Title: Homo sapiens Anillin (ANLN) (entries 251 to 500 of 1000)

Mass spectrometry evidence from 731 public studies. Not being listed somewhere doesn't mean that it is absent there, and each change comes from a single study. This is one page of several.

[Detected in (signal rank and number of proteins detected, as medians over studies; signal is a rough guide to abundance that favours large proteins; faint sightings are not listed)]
- temporal cortex  #2100 of 4800 (2 studies, 1900 to 2200)
- Huh7 cells  #2600 of 7400 (9 studies, middle half 1600 to 2800)
- NCI-H1975 cells  #2200 of 5500 (2 studies, 1500 to 2900)
- SK-MEL-239 cells  #2000 of 4700 (1 study)
- GAMG cells  #2500 of 7000 (2 studies, 1200 to 3800)
- THP-1 cells  #2400 of 6100 (8 studies, middle half 1400 to 2900)
- pancreatic stellate cells  #2000 of 4200 (1 study)
- MRC-5 cells (Homo sapiens with Simian adenovirus Y25 with Severe acute respiratory syndrome coronavirus 2)  #2300 of 5900 (1 study)
- JHOC-5 cells  #2500 of 6900 (2 studies, 2200 to 2800)
- iPSC-derived astrocytes (Homo sapiens with JC polyomavirus)  #2600 of 7600 (1 study)
- AML cells  #2500 of 6600 (1 study)
- RPE1 cells  #1900 of 3800 (4 studies, 410 to 2900)
- A549 cells  #2500 of 6500 (18 studies, middle half 1700 to 3700)
- iPS cells  #2600 of 7100 (2 studies, 2000 to 3200)
- KCNR cells  #2900 of 8700 (1 study)
- K562 cells  #2600 of 6900 (16 studies, middle half 2200 to 3300)
- JJN-3 cells  #2800 of 8400 (1 study)
- KGN cells  #1800 of 3500 (1 study)
- trophoblast stem cells  #2200 of 5200 (2 studies, 1100 to 3400)
- mesangial cells  #2600 of 6800 (1 study)
- Hs 766T cells  #1600 of 2400 (2 studies, 1400 to 1800)
- JSQ-3 cells  #1800 of 3300 (1 study)
- HSC-6 cells  #1800 of 3200 (1 study)
- HEK293T cells  #2400 of 5800 (30 studies, middle half 1700 to 3600)
- Caco-2 cells (Homo sapiens with Severe acute respiratory syndrome coronavirus 2)  #2300 of 5100 (4 studies, 1700 to 3100)
- D283 Med cells  #3100 of 9600 (1 study)
- triple-negative breast cancer cells  #1500 of 2300 (1 study)
- LPS141 cells  #2600 of 6600 (1 study)
- HK-2 cells  #2200 of 4600 (2 studies, 2100 to 2300)
- MM6 cells  #2500 of 5900 (1 study)
- HGEK-16 gingival keratinocytes (Homo sapiens with Aggregatibacter aphrophilus with Aggregatibacter actinomycetemcomitans)  #1900 of 3300 (1 study)
- glioblastoma tumor  #1800 of 3100 (1 study)
- H1299 cells  #2900 of 7500 (2 studies, 1200 to 4500)
- keratinocytes  #2100 of 4200 (2 studies, 1800 to 2500)
- ChiPS4 cells  #2100 of 3900 (1 study)
- 451Lu cells  #2100 of 4000 (1 study)
- astrocytes  #2100 of 4000 (2 studies, 530 to 3700)
- Mast97 cells  #3100 of 8700 (1 study)
- MAST109 cells  #3100 of 8700 (1 study)
- EBC-1 cells  #2800 of 7100 (1 study)
- bone marrow stromal stem cells  #2000 of 3700 (1 study)
- skin fibroblasts  #2200 of 4300 (4 studies, 1400 to 4800)
- iPSC-derived cardiomyocytes  #2300 of 4700 (2 studies, 2000 to 2700)
- placenta barrier model  #2800 of 7000 (1 study)
- prostate cancer cells  #2900 of 7100 (3 studies, 460 to 4600)
- brain microvascular endothelial cells  #2600 of 5900 (2 studies, 1300 to 3900)
- cancer-associated fibroblasts  #2800 of 6700 (2 studies, 1400 to 4100)
- SK-OV-3 cells  #2400 of 4800 (3 studies, 1000 to 2700)
- CaOV3 cells  #2400 of 5000 (1 study)
- HEK293 cells  #2900 of 7100 (31 studies, middle half 2100 to 3400)
- NCI-H2030 cells  #2600 of 5600 (2 studies, 1900 to 3300)
- N/TERT keratinocytes  #2400 of 4700 (1 study)
- RCC4 cells  #2800 of 6300 (1 study)
- OVCAR-3 cells  #3300 of 8700 (2 studies, 2900 to 3600)
- RD cells  #3100 of 7700 (2 studies)
- HFF-1 cells  #2600 of 5400 (3 studies, 1300 to 5600)
- Flp-In 293 cells  #3100 of 7700 (1 study)
- LN-229 cells  #1900 of 2900 (1 study)
- HT-29 cells  #3100 of 7500 (5 studies, 560 to 4100)
- Mono-Mac-6 cells  #2800 of 6000 (1 study)
- OCI-AML3 cells  #2800 of 6000 (1 study)
- H441 cells  #3200 of 7700 (2 studies, 2800 to 3500)
- SW48 cells  #2100 of 3400 (1 study)
- HCC1937 cells  #2300 of 4100 (1 study)
- LP-1 cells  #3300 of 8100 (1 study)
- A431 cells  #3200 of 8000 (2 studies, 2100 to 4400)
- Jurkat cells  #3000 of 6700 (10 studies, middle half 2300 to 4000)
- neural progenitor cells  #3200 of 7500 (2 studies, 3000 to 3300)
- A549-ACE2 cells  #2800 of 5700 (3 studies, 960 to 3700)
- NIH:OVCAR-3 cells  #2600 of 4900 (1 study)
- MM.1S cells  #3100 of 7000 (3 studies, 1900 to 3900)
- Huh1 cells  #2900 of 5900 (2 studies, 2500 to 3200)
- NCI-H292 cells  #2900 of 6000 (1 study)
- SKM-1 cells  #2900 of 6000 (1 study)
- ML-2 cells  #2900 of 5800 (1 study)
- HepG2 cells  #3100 of 6700 (13 studies, middle half 2700 to 3700)
- SCC-25 cells  #2100 of 3300 (1 study)
- temporal lobe  #2300 of 3800 (1 study)
- DLD-1 cells  #2700 of 5200 (6 studies, 1200 to 3600)
- SIG-M5 cells  #2900 of 5800 (1 study)
- QBI-293 cells  #3200 of 7000 (1 study)
- NCI-H660 cells  #3800 of 9500 (1 study)
- Caco-2 cells  #2900 of 5700 (4 studies, 1600 to 3800)
- pericytes (Homo sapiens with Human immunodeficiency virus 1 with Severe acute respiratory syndrome coronavirus 2)  #3100 of 6500 (1 study)
- HSMM-C3 cells  #2500 of 4100 (1 study)
- OCI-AML5 cells  #3000 of 5900 (1 study)
- UT-7 cells  #3000 of 5900 (1 study)
- A549-ACE2 cells (Homo sapiens with Severe acute respiratory syndrome coronavirus 2)  #3000 of 5700 (3 studies, 1200 to 4000)
- KG-1 cells  #3100 of 6000 (1 study)
- AGS cells  #2900 of 5300 (3 studies, 2800 to 3000)
- OCI-AML2 cells  #2900 of 5200 (2 studies, 2700 to 3100)
- melanoma cells  #3400 of 7400 (1 study)
- HGEK-16 gingival keratinocytes (Homo sapiens with Aggregatibacter aphrophilus)  #2300 of 3300 (1 study)
- liver sinusoidal endothelial cells  #3300 of 6800 (1 study)
- patient-derived glioblastoma cells  #2600 of 4100 (1 study)
- N/TERT-1 keratinocytes  #3400 of 6900 (1 study)
- T-REx-293 cells  #3400 of 7100 (2 studies, 3000 to 3800)
- EA.hy926 cells  #3600 of 7900 (2 studies, 2800 to 4500)
- astrocytes (Homo sapiens with Human immunodeficiency virus 1 with Severe acute respiratory syndrome coronavirus 2)  #3100 of 5600 (1 study)
- KMS-34 cells  #2800 of 4700 (1 study)
- A375R cells  #3100 of 5600 (1 study)
- kidney tubular epithelial cells  #4000 of 9200 (1 study)
- fibroblasts (Homo sapiens with human cytomegalovirus)  #3400 of 6600 (1 study)
- SH-SY5Y cells  #3800 of 8000 (10 studies, middle half 3000 to 4500)
- pericytes (Homo sapiens with Severe acute respiratory syndrome coronavirus 2)  #3400 of 6500 (1 study)
- COR-L24 cells  #3900 of 8500 (1 study)
- high-grade glioma  #2900 of 4600 (1 study)
- 2-cell embryo  #3400 of 6100 (1 study)
- SK-MEL-147 cells  #3900 of 8000 (1 study)
- stem cell-derived cerebral organoids  #3200 of 5600 (1 study)
- iPSC-derived cardiomyocyte differentiation culture  #2900 of 4400 (1 study)
- astrocytes (Homo sapiens with Severe acute respiratory syndrome coronavirus 2)  #3300 of 5600 (1 study)
- SEM cells  #4000 of 8100 (1 study)
- colorectal tumor  #4000 of 8000 (2 studies, 2500 to 5400)
- MOLT-4 cells  #3500 of 6100 (1 study)
- IGROV1 cells  #3200 of 5200 (1 study)
- RPMI 8226 cells  #3100 of 4900 (1 study)
- CD8+ CAR-T cells  #3600 of 6400 (1 study)
- RH36 cells  #2900 of 4300 (1 study)
- SET-2 cells  #3500 of 5900 (1 study)
- BE(2)-C cells  #3900 of 7400 (1 study)
- iPSC-derived myoblasts  #3400 of 5700 (1 study)
- OPM-2 cells  #4100 of 8100 (1 study)
- OVSAHO cells  #3300 of 5000 (1 study)
- PLB-985 cells  #3600 of 5900 (1 study)
- iPSC-derived neurons  #3700 of 6300 (2 studies, 3000 to 4400)
- pancreatic cancer cells  #3900 of 7000 (2 studies, 3200 to 4600)
- MV4-11 cells  #4300 of 8400 (2 studies, 4100 to 4500)
- LNCaP cells  #4000 of 7400 (2 studies, 3200 to 4900)
- cholangiocytes  #4100 of 7500 (1 study)
- KG-1a cells  #3600 of 6000 (1 study)
- A2780 cells  #4100 of 7600 (2 studies, 3800 to 4400)
- dermal fibroblasts  #4000 of 7100 (2 studies, 2400 to 5600)
- ovarian tumor  #4100 of 7300 (1 study)
- induced neurons  #4300 of 8000 (2 studies, 3400 to 5200)
- colorectal cancer organoids  #3800 of 6300 (2 studies, 3700 to 4000)
- EOL-1 cells  #3700 of 5900 (1 study)
- iPSC-derived cardiac cells  #4000 of 6800 (1 study)
- H460 cells  #3900 of 6500 (1 study)
- enteroids  #3900 of 6300 (1 study)
- HEL cells  #3600 of 5500 (1 study)
- A549-ACE2 cells (Homo sapiens with Severe acute respiratory syndrome-related coronavirus)  #3700 of 5700 (1 study)
- pluripotent stem cells  #3700 of 5600 (1 study)
- vertebra  #3800 of 5700 (1 study)
- OV231 cells  #4300 of 7200 (1 study)
- HFFF2 cells  #4100 of 6700 (1 study)
- aortic smooth muscle cells  #3700 of 5300 (1 study)
- colon organoids  #4400 of 7500 (1 study)
- cerebral organoids  #3700 of 5400 (1 study)
- HEL92.1.7 cells  #3900 of 5800 (1 study)
- pericytes  #4100 of 6500 (1 study)
- lung  #4800 of 8800 (3 studies, 3100 to 6800)
- HUVEC  #4200 of 6800 (2 studies, 2800 to 5700)
- HFFF-TERT fibroblasts (Homo sapiens with human cytomegalovirus)  #3900 of 5800 (1 study)
- PEO1 cells  #4100 of 6300 (1 study)
- SW1463 cells  #4800 of 8600 (1 study)
- TT cells  #4700 of 8100 (1 study)
- IMR-90 cells  #4500 of 7500 (1 study)
- prostate cancer organoids  #4400 of 7100 (1 study)
- metastatic pancreatic ductal adenocarcinoma tumor  #4400 of 7000 (1 study)
- head and neck squamous cell carcinoma tumor  #5100 of 9200 (1 study)
- Merkel cell carcinoma xenograft tumor (Homo sapiens with Mus musculus)  #5500 of 11000 (1 study)
- hESC-derived organoids  #4600 of 7200 (1 study)
- HMy2.C1R cells  #4800 of 7700 (1 study)
- HEK293 Flp-In cells  #5000 of 8400 (1 study)
- brain endothelial cells  #5100 of 8500 (1 study)
- VCaP cells  #4800 of 7100 (1 study)
- MEG-01 cells  #4900 of 7400 (1 study)
- aortic endothelial cells  #5300 of 8600 (1 study)

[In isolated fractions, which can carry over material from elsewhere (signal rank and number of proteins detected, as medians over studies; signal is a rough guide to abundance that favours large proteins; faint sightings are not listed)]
- fibroblasts, nucleus (Homo sapiens with Murine respirovirus)  #94 of 6600 (1 study)
- fibroblasts, nucleus  #110 of 6600 (1 study)
- Huh7 cells, nucleus  #170 of 4200 (1 study)
- brain white matter, myelin  #180 of 4600 (1 study)
- MOLM-14 cells, extracellular vesicles  #160 of 2800 (1 study)
- H1299 cells, extracellular vesicles  #85 of 640 (1 study)
- spinal cord, synaptoneurosomes  #250 of 5500 (1 study)
- PANC-1 cells, extracellular vesicles  #240 of 2500 (1 study)
- Jurkat cells, extracellular vesicles  #340 of 4600 (1 study)
- PNT2 cells, membranes  #290 of 3000 (1 study)
- cerebral cortex, synaptoneurosomes  #400 of 5400 (1 study)
- fibroblasts, organelles  #460 of 6700 (1 study)
- fibroblasts, organelles (Homo sapiens with Murine respirovirus)  #590 of 6700 (1 study)
- pancreatic cancer cell lines, culture medium  #520 of 4100 (1 study)
- Huh7 cells, cytoplasm  #620 of 5700 (1 study)
- lung cancer cell lines, culture medium  #540 of 4100 (1 study)
- PC-3 cells, extracellular vesicles  #290 of 1000 (1 study)
- BEAS-2B cells, nucleus  #550 of 3600 (1 study)
- cancer-associated fibroblasts, culture medium  #630 of 4100 (1 study)
- colorectal cancer cell lines, culture medium  #640 of 4100 (1 study)
- angular gyrus, Sarkosyl-soluble fraction  #670 of 4000 (1 study)
- PC-3 cells, membranes  #730 of 4600 (1 study)
- K562 cells, NP-40-soluble fraction  #790 of 5400 (1 study)
- MDA-MB-231 cells, nucleus  #760 of 4600 (1 study)
- HAP1 cells, nucleus  #630 of 2400 (1 study)
- HCT116 cells, nucleus  #630 of 2300 (1 study)
- HEK293 cells, nucleoplasm  #800 of 3400 (1 study)
- HEK293T cells, extracellular vesicles  #900 of 4200 (1 study)
- glioblastoma cells, mitochondria-associated membranes  #1300 of 7500 (1 study)
- angular gyrus, sarkosyl-insoluble fraction  #1300 of 7500 (1 study)
- H1299 cells, nuclear inclusions  #900 of 3300 (1 study)
- white matter, extracellular vesicles  #950 of 3500 (1 study)
- fibroblasts, cytosol  #1300 of 6100 (1 study)
- IMR-90 cells, insoluble fraction  #2000 of 7300 (1 study)

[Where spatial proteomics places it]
- nucleus  NCI-H1568 cells, NCI-H1975 cells, NCI-H2009 cells, NCI-H727 cells
- nucleosol  HCC827 cells, MCF7 cells, NCI-H322 cells

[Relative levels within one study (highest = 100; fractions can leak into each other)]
- central nervous system cancer cell lines 100, esophagus cancer cell lines 71, autonomic ganglia cancer cell lines 63, urinary tract cancer cells 61, down to pleura cancer cell lines 28
- HCC1937 cells 100, BT-549 cells 99, HCC1954 cells 96, HCC70 cells 81, down to LCC2 cells 43
- BT-20 cells 100, HCC1143 cells 85, MDA-MB-157 cells 81, SUM149PT cells 66, down to MCF7 cells 37
- BT-549 cells 100, MDA-MB-231 cells 96, MDA-MB-468 cells 65, HCC1937 cells 64, down to SUM185PE cells 28
- ACHN cells 100, A-498 cells 92, Caki-2 cells 64, Caki-1 cells 34, down to ECRF24 cells 11
- NB4 cells 100, PL-21 cells 78, THP-1 cells 78, MM6 cells 66, down to Kasumi-1 cells 8
- SK-MEL-3 cells 100, RPMI-7951 cells 87, SK-MEL-1 cells 39, SH-4 cells 31, down to A375 cells 14
- NALM-16 cells 100, TANOUE cells 86, COG-LL-317 cells 65, 380 cells 60, down to Kasumi-2 cells 14
- SU.86.86 cells 100, KYSE-270 cells 25, COR-L24 cells 6, TT cells 4
- PNT2 cells membranes 100, SK-BR-3 cells membranes 25
- fractions of trophectoderm stem cells: whole 100, extracellular vesicles 49
- CAL-33 cells 100, SK-N-AS cells 27, HEK293T cells 17, Jurkat cells 10
- U2OS cells 100, RPE1 cells 86, HCT116 cells 42, HEK293T cells 28
- PH5CH hepatocytes 100, HLE cells 66, HLF cells 59, Hep3B cells 58, down to HepG2 cells 7
- BLM cells 100, NCI-H1975 cells 76, LPS141 cells 49, SK-MEL-2 cells 41, down to MCF7 cells 6
- PANC-1 cells 100, SW1990 cells 92, HPAC cells 50, Panc 10.05 cells 49, down to MIA PaCa-2 cells 44
- U2OS cells 100, A549 cells 17, K562 cells 15, GAMG cells 13, down to LNCaP cells 1
- PH5CH cells 100, PH5CH-LTm cells 99, PH5CM-LTb1 cells 74, HLE cells 66, down to HepG2 cells 7
- NCI-H1975 cells culture medium 100, NCI-H23 cells culture medium 76, NCI-H1437 cells culture medium 38
- GIN31 cells 100, GIN8 cells 47, GIN28 cells 9, astrocytes 4
- GIN31 cells membranes 100, GIN8 cells membranes 37, GIN28 cells membranes 8, astrocytes membranes 5
- PANC-1 cells 100, PANC-1 and stellate cell co-culture 82
- PANC-1 cells 100, PANC-1 and stellate cell co-culture 81, pancreatic stellate cells 26
- ES-2 cells 100, JHOC-5 cells 62, CaOV3 cells 56, SK-OV-3 cells 56, down to KURAMOCHI cells 22
- fractions of neural stem cells: nucleus 100, whole 50, cytosol 29
- BT-549 cells 100, MDA-MB-231 cells 92, MCF10A cells 3
- fractions of MDA-MB-231 cells: motile vesicles 100, blebbisomes 63, large extracellular vesicles 46, small extracellular vesicles 37

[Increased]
- human A375 melanoma cells; gemcitabine (20 nM, 24 h) vs untreated: 2× (n=3)
- BRAF-inhibitor-resistant human A375R melanoma cells selected with PLX4032 vs human A375 melanoma cells; BRAF-inhibitor-resistant A375R vs parental A375, both DMSO-treated: 1.6× (n=4)
- human ARPE-19 retinal pigment epithelial cells; Y-39983 ROCK inhibitor (1 µM, 48 h) vs vehicle control: 1.7× (n=3)
- primary human brain astrocytes cultured from healthy cortical tissue; SARS-CoV-2 infection vs mock: 1.3× (n=3)
- primary B cells isolated from human peripheral blood and cultured; EBV infection (4 days) vs uninfected: 9.4× (n=3)
- primary B cells isolated from human peripheral blood and cultured; EBV infection (7 days) vs uninfected: 11× (n=3)
- primary B cells isolated from human peripheral blood and cultured; EBV infection (14 days) vs uninfected: 11× (n=3)
- primary B cells isolated from human peripheral blood and cultured; EBV infection (28 days) vs uninfected: 9× (n=3)
- human BT-549 breast cancer cells vs human MCF-10A breast epithelial cells; BT-549 triple-negative breast cancer cells vs non-tumorigenic MCF-10A cells: 35× (n=9)
- cultured human cells; covalent PIN1 inhibitor CL41 vs DMSO: 1.3× (n=2)
- human cultured cells; cysteine vs untreated: 1.6× (n=3)
- human DLD-1 colon cancer cells; 40 µM berberine vs DMSO control: 2.2× (n=3, technical repeats)
- frontal cortex tissue homogenates from human donors; cerebral amyloid angiopathy vs non-demented controls (Braak 0-3): 1.6× (n=5)
- human HaCaT keratinocyte cell line; UVA irradiation (24 h) vs unirradiated: 1.9× (n=5)
- human HCT116 colorectal cancer cells; BRG1 knockout after 8 months vs early time point: 1.4× (n=2)
- human HCT116 colorectal carcinoma cells; auranofin vs untreated control: 1.8× (n=3)
- human HCT116 cells with dTAG-tagged Symplekin; dTAG ligand treatment vs untreated: 1.5× (n=4)
- crude chromatin fraction of human HEK293 cells; heat shock vs control: 3.5× (n=3)